Plasmodium falciparum PF3D7_0322700 (Uncharacterized protein)

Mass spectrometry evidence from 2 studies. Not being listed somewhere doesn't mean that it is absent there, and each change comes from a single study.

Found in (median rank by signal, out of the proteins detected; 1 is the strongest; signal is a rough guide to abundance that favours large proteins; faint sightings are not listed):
- cultured cells — rank 1900 of 4100 (1 study)
- gametocytes — rank 2700 of 4700 (1 study)
- asexual blood stage (Plasmodium falciparum with Homo sapiens) — rank 3900 of 5900 (1 study)